C1QB (Complement C1q B chain), Macaca mulatta

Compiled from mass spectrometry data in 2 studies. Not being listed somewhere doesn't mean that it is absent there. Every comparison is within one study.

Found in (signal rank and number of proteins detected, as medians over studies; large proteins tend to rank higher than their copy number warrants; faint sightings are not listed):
- aortic arch	no. 1300 of 4800 (1 study)
- femoral vein	no. 1300 of 3300 (1 study)
- femoral artery	no. 2000 of 3500 (1 study)
- carotid artery	no. 2300 of 4500 (1 study)
- stomach	no. 3600 of 6600 (1 study)
- thymus	no. 3700 of 6800 (1 study)
- ileocecum	no. 3300 of 5300 (1 study)

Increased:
- aortic arch of female rhesus macaques | elderly (23-27 years) vs juvenile (3 years) | 5.6× (n=4)

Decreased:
- albumin-depleted amniotic fluid from pregnant rhesus macaques | gestation day 110 vs day 85 | 4.1× (n=7)
- albumin-depleted amniotic fluid from pregnant rhesus macaques | gestation day 135 vs day 85 | 3.3× (n=7)